== Proteins in the cytoplasmic fraction of mock-infected human foreskin fibroblasts (1 to 226 of 5877) ==

Primary human foreskin fibroblasts carrying a non-targeting (scrambled) control construct were mock-infected and split with a commercial detergent kit into cytoplasmic and nuclear extracts. This page covers the cytoplasmic extract, which serves as the uninfected baseline for a study of herpes simplex virus 1 infection.

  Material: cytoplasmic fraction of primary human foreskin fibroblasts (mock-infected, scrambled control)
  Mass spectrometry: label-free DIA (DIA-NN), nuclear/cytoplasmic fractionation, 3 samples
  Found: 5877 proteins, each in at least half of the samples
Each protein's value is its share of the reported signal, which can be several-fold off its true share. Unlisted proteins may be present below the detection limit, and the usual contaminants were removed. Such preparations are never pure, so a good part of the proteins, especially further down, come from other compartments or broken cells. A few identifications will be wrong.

GAPDH [P04406]: 3.3%, usual location: cytoplasm and cytosol; ACTB/ACTG1 [P60709]: 2.3%, usual location: cytoplasm and cytoskeleton; TUBA1C [Q9BQE3]: 2.2%, usual location: cytoplasm and cytoskeleton; TUBA4A/TUBA1C/TUBA8 [P68366]: 1.6%, usual location: cytoplasm and cytoskeleton; TUBB [P07437]: 1.2%, usual location: cytoplasm and cytoskeleton; ANXA2 [P07355]: 1.2%, usual location: secreted and extracellular space; PKM [P14618]: 1.1%, usual location: cytoplasm and nucleus; GPNMB [Q14956]: 0.93%, usual location: cell membrane and melanosome membrane; ANXA5 [P08758]: 0.91%; ANXA2P2/ANXA2 [A6NMY6]: 0.83%, usual location: secreted and extracellular space; EEF1A1 [P68104]: 0.71%, usual location: cytoplasm and nucleus; ACTG2/ACTA1 [P63267]: 0.71%, usual location: cytoplasm and cytoskeleton; RPS27A/UBA52 [P62979]: 0.68%, usual location: cytoplasm and nucleus; CFL1 [P23528]: 0.67%, usual location: nucleus and cytoplasm; PFN1 [P07737]: 0.62%, usual location: cytoplasm and cytoskeleton; LGALS1 [P09382]: 0.61%, usual location: secreted and extracellular space; S100A6 [P06703]: 0.56%, usual location: nucleus and cytoplasm; HSP90AB1 [P08238]: 0.5%, usual location: cytoplasm and melanosome; FLNA [P21333]: 0.48%, usual location: cytoplasm and cell cortex; S100A4 [P26447]: 0.47%, usual location: secreted and nucleus; VAT1 [Q99536]: 0.45%, usual location: cytoplasm and mitochondrion; ANXA1 [P04083]: 0.44%, usual location: nucleus and cytoplasm; HSP90B1 [P14625]: 0.42%, usual location: endoplasmic reticulum and sarcoplasmic reticulum lumen; TXN [P10599]: 0.41%, usual location: nucleus and cytoplasm; RPL22 [P35268]: 0.4%, usual location: cytoplasm; ACTBL2 [Q562R1]: 0.39%, usual location: cytoplasm and cytoskeleton; HSPA6 [P17066]: 0.38%; HSPB1 [P04792]: 0.36%, usual location: cytoplasm and nucleus.
RPS18 [P62269]: 0.36%, usual location: cytoplasm; HSPA8 [P11142]: 0.35%, usual location: cytoplasm and melanosome; LDHA [P00338]: 0.34%, usual location: cytoplasm; RTN4 [Q9NQC3]: 0.33%, usual location: endoplasmic reticulum and cell membrane; PRDX1 [Q06830]: 0.33%, usual location: cytoplasm and melanosome; PPIA [P62937]: 0.33%, usual location: cytoplasm and secreted; HSPA5 [P11021]: 0.32%, usual location: endoplasmic reticulum and melanosome; PRDX6 [P30041]: 0.31%, usual location: cytoplasm and lysosome; CALR [P27797]: 0.31%, usual location: endoplasmic reticulum and cytoplasm; PGAM1 [P18669]: 0.31%; PPIB [P23284]: 0.29%, usual location: virion and endoplasmic reticulum; SERPINH1 [P50454]: 0.29%, usual location: endoplasmic reticulum; ATP5F1A [P25705]: 0.29%, usual location: mitochondrion and cell membrane; FLNC [Q14315]: 0.28%, usual location: cytoplasm and membrane; PDIA3 [P30101]: 0.28%, usual location: endoplasmic reticulum and melanosome; TPM3/TPM2/TPM1/… [P06753]: 0.28%, usual location: cytoplasm and cytoskeleton; SFN [P31947]: 0.28%, usual location: cytoplasm and nucleus; EEF2 [P13639]: 0.28%, usual location: cytoplasm and nucleus; FKBP1A [P62942]: 0.28%, usual location: cytoplasm and cytosol; ENO1 [P06733]: 0.28%, usual location: cytoplasm and cell membrane; CD63 [P08962]: 0.28%, usual location: cell membrane and lysosome; TAGLN2 [P37802]: 0.27%; RPSA [P08865]: 0.26%, usual location: cell membrane and cytoplasm; TPI1 [P60174]: 0.25%, usual location: cytoplasm; CLIC1 [O00299]: 0.25%, usual location: nucleus and cytoplasm; AHNAK [Q09666]: 0.24%, usual location: nucleus; EIF4A1 [P60842]: 0.23%, usual location: cytoplasm and perinuclear region; ALDOA [P04075]: 0.23%, usual location: cytoplasm and myofibril.
RPL11 [P62913]: 0.23%, usual location: nucleus and nucleolus; RPS25 [P62851]: 0.22%, usual location: cytoplasm; FABP3 [P05413]: 0.22%, usual location: cytoplasm; TKT [P29401]: 0.22%; RAP1B/RAP1A [P61224]: 0.21%, usual location: cell membrane and cytoplasm; VCL [P18206]: 0.2%, usual location: cell membrane and cell junction; YWHAZ [P63104]: 0.2%, usual location: cytoplasm and melanosome; XPNPEP3 [Q9NQH7]: 0.2%, usual location: mitochondrion and cytoplasm; GANAB [Q14697]: 0.2%, usual location: endoplasmic reticulum and Golgi; GSTP1 [P09211]: 0.19%, usual location: cytoplasm and mitochondrion; RPL29 [P47914]: 0.19%, usual location: cytoplasm; PEBP1 [P30086]: 0.19%, usual location: cytoplasm; HNRNPA2B1 [P22626]: 0.19%, usual location: nucleus and nucleoplasm; TAGLN [Q01995]: 0.18%, usual location: cytoplasm; LDHB [P07195]: 0.18%, usual location: cytoplasm and mitochondrion; RPL4 [P36578]: 0.18%, usual location: cytoplasm; ADH5 [P11766]: 0.18%, usual location: cytoplasm; CAP1 [Q01518]: 0.18%, usual location: cell membrane; CTSB [P07858]: 0.17%, usual location: lysosome and melanosome; ATP5F1B [P06576]: 0.17%, usual location: mitochondrion; MYH9 [P35579]: 0.17%, usual location: cytoplasm and cytoskeleton; RPS14 [P62263]: 0.16%, usual location: cytoplasm and nucleus; COL1A1 [P02452]: 0.16%, usual location: secreted and extracellular space; GSTO1 [P78417]: 0.16%, usual location: cytoplasm and cytosol; EEF1G [P26641]: 0.15%; ARHGDIA [P52565]: 0.15%, usual location: cytoplasm; TUBB4B [P68371]: 0.15%, usual location: cytoplasm and cytoskeleton; HSPE1 [P61604]: 0.15%, usual location: mitochondrion.
PDIA6 [Q15084]: 0.15%, usual location: endoplasmic reticulum and cell membrane; ANXA6 [P08133]: 0.15%, usual location: cytoplasm and melanosome; RPL7 [P18124]: 0.14%, usual location: cytoplasm; RPS13 [P62277]: 0.14%, usual location: cytoplasm and nucleus; RACK1 [P63244]: 0.14%, usual location: cell membrane and cytoplasm; LGALS3 [P17931]: 0.14%, usual location: cytoplasm and nucleus; LASP1 [Q14847]: 0.14%, usual location: cytoplasm and cell cortex; P4HB [P07237]: 0.14%, usual location: endoplasmic reticulum and melanosome; RPL8 [P62917]: 0.14%, usual location: cytoplasm; ACTN1 [P12814]: 0.14%, usual location: cytoplasm and cytoskeleton; YWHAQ [P27348]: 0.14%, usual location: cytoplasm; HSP90AA1 [P07900]: 0.13%, usual location: nucleus and cytoplasm; S100A10 [P60903]: 0.13%; EEF1D [P29692]: 0.13%, usual location: nucleus; MYL9 [P24844]: 0.13%, usual location: cytoplasm and cytoskeleton; MSN [P26038]: 0.13%, usual location: cell membrane and cytoplasm; RPS3 [P23396]: 0.13%, usual location: cytoplasm and nucleus; RAN [P62826]: 0.13%, usual location: nucleus and cytoplasm; RPL6 [Q02878]: 0.13%, usual location: cytoplasm and cytosol; PARK7 [Q99497]: 0.13%, usual location: cell membrane and cytoplasm; RPN1 [P04843]: 0.13%, usual location: endoplasmic reticulum and melanosome; ARPC4 [P59998]: 0.12%, usual location: cytoplasm and cytoskeleton; RPL7A [P62424]: 0.12%, usual location: cytoplasm; RPS15A [P62244]: 0.12%, usual location: cytoplasm and nucleus; SOD2 [P04179]: 0.12%, usual location: mitochondrion; RPS7 [P62081]: 0.12%, usual location: cytoplasm and cytoskeleton; RPS6 [P62753]: 0.12%, usual location: cytoplasm and nucleus; RPL27 [P61353]: 0.12%, usual location: cytoplasm and cytosol.
DPYSL2 [Q16555]: 0.12%, usual location: cytoplasm and cytosol; GSN [P06396]: 0.12%, usual location: cytoplasm and cytoskeleton; TUBAL3/TUBA4A/TUBA1C/… [A6NHL2]: 0.12%, usual location: cytoplasm and cytoskeleton; RPS16 [P62249]: 0.12%, usual location: cytoplasm and nucleus; RPS2 [P15880]: 0.12%, usual location: cytoplasm and nucleus; RNH1 [P13489]: 0.12%, usual location: cytoplasm and nucleus; MYL12B/MYL12A [O14950]: 0.12%; FSCN1 [Q16658]: 0.12%, usual location: cytoplasm and cytosol; TLN1 [Q9Y490]: 0.12%, usual location: cell projection and ruffle membrane; RAB33B [Q9H082]: 0.12%, usual location: Golgi and preautophagosomal structure membrane; RPL13 [P26373]: 0.11%, usual location: cytoplasm; RPS28 [P62857]: 0.11%, usual location: cytoplasm and cytosol; YWHAE [P62258]: 0.11%, usual location: nucleus and cytoplasm; RPL14 [P50914]: 0.11%, usual location: cytoplasm; WDR1 [O75083]: 0.11%, usual location: cytoplasm and cytoskeleton; SH3BGRL3 [Q9H299]: 0.11%, usual location: cytoplasm and cytosol; CAPNS1 [P04632]: 0.11%, usual location: cytoplasm and cell membrane; TUBB6 [Q9BUF5]: 0.11%, usual location: cytoplasm and cytoskeleton; PLEC [Q15149]: 0.11%, usual location: cytoplasm and cytoskeleton; CTSD [P07339]: 0.11%, usual location: lysosome and melanosome; RPL31 [P62899]: 0.11%, usual location: cytoplasm; VCP [P55072]: 0.11%, usual location: cytoplasm and cytosol; RPL27A [P46776]: 0.11%, usual location: cytoplasm; RPS10 [P46783]: 0.11%, usual location: cytoplasm and nucleus; CALU [O43852]: 0.11%, usual location: endoplasmic reticulum and Golgi; RPL12 [P30050]: 0.11%, usual location: cytoplasm; MDH1 [P40925]: 0.11%, usual location: cytoplasm and cytosol; CALD1 [Q05682]: 0.1%, usual location: cytoplasm and cytoskeleton.
LAMP1 [P11279]: 0.1%, usual location: lysosome and endosome membrane; PLIN3 [O60664]: 0.1%, usual location: lipid droplet and endosome membrane; RPL19 [P84098]: 0.1%, usual location: cytoplasm; EHD2 [Q9NZN4]: 0.1%, usual location: cell membrane and membrane; RPS9 [P46781]: 0.1%, usual location: cytoplasm and nucleus; MYL6 [P60660]: 0.1%; SEPTIN9 [Q9UHD8]: 0.1%, usual location: cytoplasm and cytoskeleton; HSPA9 [P38646]: 0.1%, usual location: mitochondrion and nucleus; G6PD [P11413]: 0.1%, usual location: cytoplasm and cytosol; RPS4Y1/RPS4X/RPS4Y2 [P22090]: 0.1%; RPS3A [P61247]: 0.1%, usual location: cytoplasm and nucleus; PRDX3 [P30048]: 0.1%, usual location: mitochondrion and cytoplasm; PGK1 [P00558]: 0.1%, usual location: cytoplasm and cytosol; EEF1B2 [P24534]: 0.1%; ATP5MG [O75964]: 0.1%, usual location: mitochondrion; ALDH1A1 [P00352]: 0.099%, usual location: cytoplasm and cytosol; HSPD1 [P10809]: 0.098%, usual location: mitochondrion; ZYX [Q15942]: 0.098%, usual location: cytoplasm and cytoskeleton; UCHL1 [P09936]: 0.098%, usual location: cytoplasm and endoplasmic reticulum; EIF5A [P63241]: 0.097%, usual location: cytoplasm and nucleus; RPL35 [P42766]: 0.097%, usual location: cytoplasm; FASN [P49327]: 0.094%, usual location: cytoplasm and melanosome; UBA1 [P22314]: 0.093%, usual location: cytoplasm and mitochondrion; MDH2 [P40926]: 0.092%, usual location: mitochondrion; HNRNPK [P61978]: 0.092%, usual location: cytoplasm and nucleus; PGRMC1 [O00264]: 0.091%, usual location: microsome membrane and smooth endoplasmic reticulum membrane; RPL23 [P62829]: 0.091%, usual location: cytoplasm; PRDX5 [P30044]: 0.091%, usual location: mitochondrion and cytoplasm.
TUBB4A/TUBB/TUBB4B/… [P04350]: 0.091%, usual location: cytoplasm and cytoskeleton; LAMP2 [P13473]: 0.091%, usual location: lysosome and endosome membrane; LRRC59 [Q96AG4]: 0.088%, usual location: microsome membrane and endoplasmic reticulum; ARPC3 [O15145]: 0.088%, usual location: cytoplasm and cytoskeleton; RPL17 [P18621]: 0.087%, usual location: cytoplasm; HNRNPA1 [P09651]: 0.086%, usual location: nucleus and cytoplasm; CYB5R3 [P00387]: 0.086%, usual location: endoplasmic reticulum and mitochondrion; RPL18 [Q07020]: 0.085%, usual location: cytoplasm and cytosol; RPL34 [P49207]: 0.085%, usual location: cytoplasm and cytosol; TPM4 [P67936]: 0.085%, usual location: cytoplasm and cytoskeleton; SEPTIN2 [Q15019]: 0.084%, usual location: cytoplasm and cytoskeleton; FKBP10 [Q96AY3]: 0.084%, usual location: endoplasmic reticulum; RPS8 [P62241]: 0.084%, usual location: cytoplasm and membrane; YWHAB [P31946]: 0.084%, usual location: cytoplasm and melanosome; NME2P1/NME2 [O60361]: 0.082%; CNN2 [Q99439]: 0.082%; TALDO1 [P37837]: 0.082%, usual location: nucleus and cytoplasm; TMEM109 [Q9BVC6]: 0.081%, usual location: nucleus and endoplasmic reticulum; CANX [P27824]: 0.081%, usual location: endoplasmic reticulum and mitochondrion; RPLP2 [P05387]: 0.081%; SEPTIN7 [Q16181]: 0.081%, usual location: cytoplasm and chromosome; COL1A2 [P08123]: 0.081%, usual location: secreted and extracellular space; UGDH [O60701]: 0.08%; PCBP1 [Q15365]: 0.08%, usual location: nucleus and cytoplasm; RPL35A [P18077]: 0.08%, usual location: cytoplasm; IQGAP1 [P46940]: 0.079%, usual location: cell membrane and nucleus; AKR1B1 [P15121]: 0.079%, usual location: cytoplasm; ITGB1 [P05556]: 0.079%, usual location: cell membrane and cell projection.
HLA-C [P10321]: 0.078%, usual location: cell membrane and endoplasmic reticulum; RPS11 [P62280]: 0.077%, usual location: cytoplasm and nucleus; RPS20 [P60866]: 0.077%, usual location: cytoplasm; CKAP4 [Q07065]: 0.077%, usual location: endoplasmic reticulum and cell membrane; UBE2N [P61088]: 0.076%, usual location: nucleus and cytoplasm; ARPC5 [O15511]: 0.076%, usual location: cytoplasm and cytoskeleton; PCBP2 [Q15366]: 0.076%, usual location: nucleus and cytoplasm; CLTC [Q00610]: 0.076%, usual location: cytoplasmic vesicle membrane and membrane; DDOST [P39656]: 0.075%, usual location: endoplasmic reticulum; NCL [P19338]: 0.075%, usual location: nucleus and nucleolus; CCT4 [P50991]: 0.075%, usual location: cytoplasm and melanosome; TUFM [P49411]: 0.074%, usual location: mitochondrion; RPS12 [P25398]: 0.074%, usual location: cytoplasm and nucleus; PPP2CB/PPP2CA [P62714]: 0.074%, usual location: cytoplasm and nucleus; TXNDC5 [Q8NBS9]: 0.073%, usual location: endoplasmic reticulum; S100A11 [P31949]: 0.073%, usual location: cytoplasm and nucleus; HSPA1L [P34931]: 0.073%; MVP [Q14764]: 0.072%, usual location: cytoplasm and nucleus; RPL26/RPL26L1 [P61254]: 0.072%, usual location: cytoplasm; SND1 [Q7KZF4]: 0.072%, usual location: cytoplasm and nucleus; RAB7A [P51149]: 0.072%, usual location: cytoplasmic vesicle and phagosome membrane; RPLP0 [P05388]: 0.071%, usual location: nucleus and cytoplasm; RPL28 [P46779]: 0.071%, usual location: cytoplasm; SNRPD3 [P62318]: 0.071%, usual location: cytoplasm and cytosol; CSTB [P04080]: 0.071%, usual location: cytoplasm and nucleus; CLTCL1/CLTC [P53675]: 0.07%, usual location: cytoplasmic vesicle membrane and membrane; ERP29 [P30040]: 0.07%, usual location: endoplasmic reticulum and melanosome; MT-CO2 [P00403]: 0.07%, usual location: mitochondrion.
NPM1 [P06748]: 0.07%, usual location: nucleus and nucleolus; CAVIN1 [Q6NZI2]: 0.07%, usual location: membrane and caveola.

Glycolytic enzymes (GAPDH, PKM, LDHA, ENO1), cytoskeletal proteins (actin, tubulins, cofilin, profilin) and annexins dominate, as expected for the soluble cytoplasm. ER chaperones such as BiP, calreticulin, endoplasmin and SERPINH1 are also prominent, so membrane-bound compartments partly release into this extract. Galectin-1, S100A4, S100A6 and GPNMB are typical of cultured fibroblasts.